**yjdM, Alkylphosphonate utilization protein in Pseudomonas putida**

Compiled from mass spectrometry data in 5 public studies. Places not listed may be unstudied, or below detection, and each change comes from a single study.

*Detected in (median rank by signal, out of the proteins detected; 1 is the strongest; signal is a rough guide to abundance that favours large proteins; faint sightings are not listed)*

  cultured cells	#760 of 2600 (5 studies, 520 to 1400)

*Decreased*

  Pseudomonas putida KT2440 CRISPRi strains engineered for isoprenol production; CRISPRi PP_0751+PP_4191 vs control strain: 2-fold (n=3)
  Pseudomonas putida KT2440 CRISPRi strains engineered for isoprenol production; CRISPRi PP_0812+PP_0813 vs control strain: 3-fold (n=3)
  Pseudomonas putida KT2440 cells; 50 uM PQQ vs DMSO, start-phase culture: 1.5-fold (n=4)